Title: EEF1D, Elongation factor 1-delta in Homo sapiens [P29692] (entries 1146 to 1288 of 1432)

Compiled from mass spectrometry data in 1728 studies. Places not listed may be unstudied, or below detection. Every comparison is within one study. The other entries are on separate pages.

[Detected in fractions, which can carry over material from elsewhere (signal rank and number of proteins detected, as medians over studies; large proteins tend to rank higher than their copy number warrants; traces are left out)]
• AMO-1 cells, cell surface — no. 630 of 2800 (2 studies, 450 to 820)
• seminal plasma, extracellular vesicles — no. 610 of 2200 (1 study)
• NCI-H358 cells in decellularized lung scaffold, extracellular matrix extract (Homo sapiens with Rattus norvegicus) — no. 700 of 3000 (1 study)
• bone marrow mesenchymal stromal cells, culture medium — no. 580 of 1900 (1 study)
• induced pluripotent stem cells, mitochondria-enriched membranes — no. 770 of 3300 (1 study)
• KM12L4a cells, culture medium — no. 700 of 2700 (1 study)
• C91/PL cells, virions (Homo sapiens with Human T-lymphotropic virus 1) — no. 620 of 2100 (1 study)
• retina, lysis buffer extract — no. 920 of 4400 (1 study)
• liver, low-speed pellet — no. 840 of 3600 (1 study)
• SUP-B15 cells, cell surface — no. 680 of 2300 (1 study)
• MOLM-14 cells, extracellular vesicles — no. 800 of 2800 (1 study)
• K562 cells, mitochondria insoluble fraction — no. 780 of 2700 (1 study)
• SH-SY5Y cells, mitochondria — no. 850 of 3000 (1 study)
• foreskin fibroblasts, nucleus — no. 1000 of 4500 (1 study)
• retina, RIPA buffer extract — no. 1100 of 4600 (1 study)
• LNCaP cells, extracellular vesicles — no. 1000 of 3800 (1 study)
• NB-EBC1 cells, plasma membrane — no. 1200 of 5000 (1 study)
• hippocampus, RIPA buffer extract — no. 1100 of 4200 (1 study)
• white matter, extracellular vesicles — no. 1000 of 3500 (1 study)
• PC-3 cells, extracellular vesicles — no. 1100 of 3600 (1 study)
• hippocampus, lysis buffer extract — no. 1200 of 4300 (1 study)
• spinal cord, synaptoneurosomes — no. 1500 of 5500 (1 study)
• cerebral cortex, microvessels — no. 1600 of 6100 (1 study)

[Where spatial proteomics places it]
• cytoplasm (UniProt gives nucleus) — MRC-5 cells, fibroblasts
• cytosol, including cytoskeleton (UniProt gives nucleus) — HCC827 cells, NCI-H322 cells

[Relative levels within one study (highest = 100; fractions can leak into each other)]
• haematopoietic and lymphoid cancer cell lines 100, kidney cancer cell lines 78, bone cancer cell lines 73, thyroid cancer cells 68, down to biliary tract cancer cell lines 39
• HCC1937 cells 100, SK-BR-3 cells 66, HCC1569 cells 58, HCC1187 cells 57, down to LCC2 cells 44
• HCC2157 cells 100, BT-549 cells 94, SUM185PE cells 70, MDA-MB-468 cells 63, down to MDA-MB-453 cells 33
• neural progenitor cells 100, induced pluripotent stem cells 89, cortical neurons 40
• BV-173 cells cell surface 100, SUP-B15 cells cell surface 90, REH cells cell surface 86, SEM cells cell surface 72, down to EBV B lymphoblastoid cells cell surface 36
• KG-1a cells 100, KG-1 cells 82, HEL92.1.7 cells 82, U-937 cells 73, down to HL-60 cells 34
• HPB-ALL cells 100, TANOUE cells 72, MHH-CALL-3 cells 72, NALM-16 cells 71, down to ALL-PO cells 17
• SU.86.86 cells 100, KYSE-270 cells 66, TT cells 44, COR-L24 cells 35
• medial ganglionic eminence 100, dorsal subventricular zone 79, lateral ganglionic eminence 66, cerebellar white matter 56, down to subplate 32
• PNT2 cells membranes 100, SK-BR-3 cells membranes 89, Caco-2 cells membranes 11
• fractions of trophectoderm stem cells: whole 100, nanovesicles 26, extracellular vesicles 19
• CAL-33 cells 100, SK-N-AS cells 79, Jurkat cells 54, HEK293T cells 47
• U2OS cells 100, RPE1 cells 70, HCT116 cells 70, HEK293T cells 51
• PH5CH hepatocytes 100, HuH-1 cells 93, Hep3B cells 87, SNU-387 cells 83, down to PLC/PRF/5 cells 35
• LPS141 cells 100, NCI-H1975 cells 86, BLM cells 83, A431 cells 81, down to SK-MEL-2 cells 47
• MM.1S cells extracellular vesicles 100, U266 cells extracellular vesicles 34, H929 cells extracellular vesicles 32
• Panc 10.05 cells 100, SW1990 cells 53, AsPC-1 cells 47, HPAC cells 44, down to MIA PaCa-2 cells 16
• PH5CM-LTb1 cells 100, PH5CH-LTm cells 99, PH5CH cells 61, HuH-1 cells 58, down to PLC/PRF/5 cells 21
• GIN28 cells 100, GIN8 cells 56, astrocytes 30, GIN31 cells 27
• PANC-1 and stellate cell co-culture 100, PANC-1 cells 99, pancreatic stellate cells 41
• KURAMOCHI cells 100, CaOV3 cells 96, NIH:OVCAR-3 cells 73, OVSAHO cells 67, down to A2780 cells 32
• bone marrow reticulocytes 100, reticulocytes 35, red blood cells 1
• gastric tumor tissue 100, gastric tumor tissue immune cells 47, gastric tumor stroma 41
• MDA-MB-231 cells mitochondria 100, T47D cells mitochondria 43, MCF-12F cells mitochondria 24
• fractions of HEK293T cells: whole 100, microsomes 90, REEP5-positive ER membrane vesicles 41
• fractions of HEK293T cells: whole 100, microsomes 84, SEC61b-positive ER membrane vesicles 42
• fractions of aorta: anion exchange early peak 100, anion exchange late peak 41, whole extract 14
• fractions of MDA-MB-231 cells: large extracellular vesicles 100, blebbisomes 29, small extracellular vesicles 26, motile vesicles 21

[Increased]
• CR-1-31-B (10 nM, 36 h) vs DMSO [BRAF-inhibitor-resistant human A375R melanoma cells selected with PLX4032]: 1.8x (n=4)
• ulcerative colitis affected area vs control [ascending colon biopsies from pediatric patients]: 1.7x (n=30)
• EBV infection (2 days) vs uninfected [primary B cells isolated from human peripheral blood and cultured]: 2x (n=3)
• EBV infection (4 days) vs uninfected [primary B cells isolated from human peripheral blood and cultured]: 1.8x (n=3)
• EBV infection (7 days) vs uninfected [primary B cells isolated from human peripheral blood and cultured]: 1.6x (n=3)
• EBV infection (14 days) vs uninfected [primary B cells isolated from human peripheral blood and cultured]: 1.4x (n=3)
• EBV infection (28 days) vs uninfected [primary B cells isolated from human peripheral blood and cultured]: 1.5x (n=3)
• SARS-CoV-2 infection (24 h) vs mock [human Calu-3 cells]: 1.9x (n=3)
• 96 h after BCR stimulation vs before stimulation [primary chronic lymphocytic leukemia B cells from peripheral blood of patients, cultured ex vivo]: 1.5x (n=6)
• L37AY40A mutant anastellin (30 µM, 24 h) vs untreated [conditioned basal media from primary human coronary artery smooth muscle cells]: 2.4x (n=3)
• invasive carcinoma vs FOXJ1-negative epithelium [laser-microdissected epithelial cells from human fallopian tube lesions and high-grade serous carcinoma]: 1.6x (n=6)
• IFNα2a vs untreated, in USP18 knockout [human HAP1 cells]: 1.7x (n=3)
• HNF4A DNA-binding domain deletion vs wild type, at day 16 [immature hepatocytes (day 16 of differentiation) derived from human embryonic stem cells]: 1.9x (n=4)
• 25 µM mitragynine (24 h) vs DMSO vehicle [human HT-29 colorectal adenocarcinoma cells]: 1.6x (n=5)
• 5 uM alpha-amanitin (24 h) vs DMSO control [secretome (conditioned medium) of human Huh-7 cells]: 1.4x (n=2)
• Inflachromene (5 days) vs untreated [proliferative early-passage human IMR90 lung fibroblasts]: 1.7x (n=3)
• aneurysm tissue without thrombus vs control aorta [infrarenal abdominal aorta tissue from human adults]: 1.6x (n=5)
• lesional psoriasis skin vs healthy control skin [laser-microdissected inner epidermis (excluding stratum corneum) of human skin biopsies]: 1.5x (n=8)
• Crohn's disease vs healthy control [intestinal biopsies (ileum or colon) from newly diagnosed, treatment-naive patients and healthy controls]: 1.7x (n=67)
• day 3 of neuronal differentiation vs undifferentiated iPSCs [human KOLF2.1J iPSCs differentiated into neurons in culture]: 2.7x (n=5)
• day 7 of neuronal differentiation vs undifferentiated iPSCs [human KOLF2.1J iPSCs differentiated into neurons in culture]: 3.8x (n=5)
• day 10 of neuronal differentiation vs undifferentiated iPSCs [human KOLF2.1J iPSCs differentiated into neurons in culture]: 3.3x (n=5)
• day 14 of neuronal differentiation vs undifferentiated iPSCs [human KOLF2.1J iPSCs differentiated into neurons in culture]: 3.5x (n=5); this study has 2 more such comparisons
• ATP6V1E1 knockdown vs non-targeting control [lysosomes isolated by Lyso-IP from human K562 CRISPRi cells (total lysosomal extract)]: 1.3x (n=3)
• differentiation day 3 (72 h) vs proliferating myoblasts (day -1) [immortalized human KM155C25 skeletal muscle satellite cells]: 1.4x (n=3)
• differentiation day 4 (96 h) vs proliferating myoblasts (day -1) [immortalized human KM155C25 skeletal muscle satellite cells]: 1.7x (n=3)
• hepatocellular carcinoma tumor vs adjacent non-tumor tissue [liver tissue from patients with hepatocellular carcinoma]: 1.6x (n=124)
• hepatocellular carcinoma tumor vs matched adjacent non-tumor tissue [liver tissue of hepatocellular carcinoma patients]: 1.6x (n=8)
• apalutamide-resistant vs parental [human LNCaP prostate cancer cells grown as 3D organoids in matrix]: quantified only in Apalutamide-resistant 3D (n=4)
• lung adenocarcinoma vs matched adjacent normal lung [surgically resected lung tissue from lung adenocarcinoma patients]: 2.2x (n=22)
• fibrotic honeycomb airways vs non-fibrotic control airways [airway cells laser-microdissected from human lung tissue sections]: 1.7x (n=6)
• palbociclib (7 days) vs DMSO [serum-free culture medium of human MDA-MB-231 breast cancer cells]: 1.7x (n=3)
• formalin-fixed paraffin-embedded vs fresh frozen preservation [WHO grade I meningioma tumour tissue from patients]: 1.5x (n=8)
• cisplatin-induced drug-resistant cells vs parental [single human PC3 prostate cancer cells]: 2.6x (n=72)
• 48 h after enzymatic dissociation vs undissociated monolayer [human induced pluripotent stem cell-derived retinal pigment epithelium monolayers]: 1.4x (n=3)
• palbociclib alone (enlarged) vs palbociclib plus Torin1 for 6 days [human RPE1 cells arrested in G1 with palbociclib]: 1.4x (n=3)
• 10 µM TBBPA vs DMSO (8 days) [in vitro differentiated human SGBS adipocytes]: 1.8x (n=4)
• psoriatic lesional skin vs healthy skin [skin biopsies of human volunteers and psoriasis patients]: 1.9x (n=5)
• lesional vs normally looking skin of psoriasis patients [skin biopsies of human volunteers and psoriasis patients]: 1.8x (n=5)
• chronic vs acute stimulation at day 8 [in vitro stimulated primary human T cells]: 2x (n=3)
• RAD23B siRNA vs non-targeting control siRNA, in etoposide-induced senescent cells [human WI-38 fibroblasts made senescent by etoposide treatment]: 1.4x (n=4)

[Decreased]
• 22Rv1 prostate cancer cells vs benign RWPE-1 cells, both in MEM [human 22Rv1 prostate cancer cells vs human RWPE-1 benign prostate epithelial cells]: 3.7x (n=3)
• TYW2 knockout vs wild type [human A375 melanoma cells]: 1.6x (n=6)
• gefitinib (48 h) vs untreated, both with control siRNA [human A431 epidermoid carcinoma cells]: 1.3x (n=3)
• actinomycin D + nutlin-3a vs untreated [human A549 lung carcinoma cells (lysate)]: 1.8x (n=3)
• adipogenic differentiation (14 days) vs undifferentiated [human bone marrow-derived mesenchymal stromal cells expanded in culture]: 1.8x (n=5)
• neurons vs neural progenitor cells [cortical neurons differentiated from human induced pluripotent stem cells vs neural progenitor cells differentiated from human induced pluripotent stem cells]: 2.5x (n=6)
• 30 days of differentiation vs undifferentiated stem cells [human neocortex-derived neuroepithelial stem cell cultures]: 1.9x (n=3)
• 60 days of differentiation vs undifferentiated stem cells [human neocortex-derived neuroepithelial stem cell cultures]: 4.4x (n=3)
• 90 days of differentiation vs undifferentiated stem cells [human neocortex-derived neuroepithelial stem cell cultures]: 2.1x (n=3)
• 120 days of differentiation vs undifferentiated stem cells [human neocortex-derived neuroepithelial stem cell cultures]: 1.8x (n=2)
• embryoid body differentiation vs undifferentiated stem cells [embryoid bodies differentiated from human HS980 embryonic stem cells vs human HS980 embryonic stem cells]: 1.3x (n=3)
• neoplastic parenchyma vs histologically healthy acinar parenchyma [microdissected parenchymal regions of pancreas from pancreatic ductal adenocarcinoma patients]: 2.3x (n=9)
• cerebral amyloid angiopathy vs non-demented controls (Braak 0-3) [frontal cortex tissue homogenates from human donors]: 1.6x (n=5)
• Httex1 72Q-GFP vs GFP alone [urea-soluble insoluble fraction of human HEK293 cells transfected with huntingtin exon 1 constructs]: 2.4x (n=3)
• NDUFB10 knockout vs wild type [human HEK293T cells]: 1.7x (n=3)
• MG132 vs DMSO in cysteine-free medium [human HEK293T cells]: 1.6x (n=4)
• LYSET knockout vs wild type [lysosomes purified from human HEK293T cells]: 1.9x (n=3)
• day 11 vs day 7 of culture [human hematopoietic stem cells cultured ex vivo]: 4.1x (n=4)
• MG132 (from 2 h after infection) vs no MG132, in vaccinia virus infection at 12 h [human HFFF-TERT fibroblasts]: 1.3x (n=3)
• narciclasine (24 h) vs DMSO [human HMC3 microglial cells]: 1.7x (n=3)
• Torin2 (24 h) vs DMSO [human HMC3 microglial cells]: 1.6x (n=3)
• poliovirus (3 h) vs mock [polysomes isolated from human Huh7 cells]: 2.8x (n=3)
• poliovirus (4 h) vs mock [polysomes isolated from human Huh7 cells]: 1.8x (n=3)
• day 7 vs day 0 of differentiation [human imBMEP-A immortalized bone marrow erythroid progenitor cells]: 2.2x (n=8)
• Ngn2-induced neurons (18 days) vs hiPSCs [human hiPSC-derived Ngn2-induced neurons vs human hiPSCs]: 1.6x (n=2)
• day 2 vs day 0 of neuronal differentiation [H9 human embryonic stem cells differentiating into induced neurons by NGN2 induction]: 1.6x (n=2)
• day 4 vs day 0 of neuronal differentiation [H9 human embryonic stem cells differentiating into induced neurons by NGN2 induction]: 2x (n=2)
• day 6 vs day 0 of neuronal differentiation [H9 human embryonic stem cells differentiating into induced neurons by NGN2 induction]: 2.4x (n=2)
• day 8 vs day 0 of neuronal differentiation [H9 human embryonic stem cells differentiating into induced neurons by NGN2 induction]: 3.6x (n=2); this study has 2 more such comparisons
• 9 days of differentiation vs undifferentiated iPSCs [human iPSC-derived NGN2-induced glial-free excitatory neurons (igNeurons) differentiated from iPSCs]: 3.3x (n=3)
• day 40 neurons vs undifferentiated iPSCs [human iPSC-derived NGN2-induced glial-free excitatory neurons (igNeurons) differentiated from iPSCs]: 4.5x (n=3)
• day 7 of neuronal induction vs undifferentiated iPSCs [human iPSC-derived cells carrying doxycycline-inducible NGN2, cultured feeder-free]: 2.6x (n=3)
• day 14 of neuronal induction vs undifferentiated iPSCs [human iPSC-derived cells carrying doxycycline-inducible NGN2, cultured feeder-free]: 2.4x (n=3)
• day 3 vs day 0 of doxycycline-induced NGN3 differentiation [human NGN3-inducible iPSC-derived neurons (NGN3m line) differentiated in culture]: 1.7x (n=3)
• day 5 vs day 0 of doxycycline-induced NGN3 differentiation [human NGN3-inducible iPSC-derived neurons (NGN3m line) differentiated in culture]: 2.7x (n=3)
• day 5 vs day 3 of doxycycline-induced NGN3 differentiation [human NGN3-inducible iPSC-derived neurons (NGN3m line) differentiated in culture]: 1.6x (n=3)
• day 7 of differentiation vs day 0 iPSCs [human Ff-I01 iPSCs differentiated into hepatocyte-like cells in 2D culture]: 1.6x (n=3)
• day 9 of differentiation vs day 0 iPSCs [human Ff-I01 iPSCs differentiated into hepatocyte-like cells in 2D culture]: 1.6x (n=3)
• day 11 of differentiation vs day 0 iPSCs [human Ff-I01 iPSCs differentiated into hepatocyte-like cells in 2D culture]: 1.8x (n=3)
• day 13 of differentiation vs day 0 iPSCs [human Ff-I01 iPSCs differentiated into hepatocyte-like cells in 2D culture]: 1.7x (n=3)
• PMA vs untreated, in SNORD91A-inactivated cells [human K562 cells with SNORD91A gene inactivated]: 1.8x (n=4)
• 100 nM CG-428 (2 h) vs DMSO [human KM-12 colorectal cancer cells]: 1.5x (n=3)
• LNCaP prostate cancer cells vs benign RWPE-1 cells, both in MEM [human LNCaP prostate cancer cells vs human RWPE-1 benign prostate epithelial cells]: 3.2x (n=3)
• day 15 of differentiation vs day 0, wild type [human LUHMES cells differentiated towards neurons in culture]: 2.7x (n=3)
• long-term estrogen deprivation vs parental regular medium [human MCF7 breast cancer cells]: 1.6x (n=3)
• differentiation time point 10 vs time point 1 [human iPSC-derived patterned motor neurons]: 2.2x (n=2)
• pancreatoblastoma vs normal [formalin-fixed paraffin-embedded pancreas tissue from people]: 1.8x (n=9)
• pancreatic ductal adenocarcinoma vs normal [formalin-fixed paraffin-embedded pancreas tissue from people]: 1.7x (n=9)
• 500 nM brequinar (7 days) vs DMSO [human PaTu-8902 pancreatic cancer cells]: 1.8x (n=3)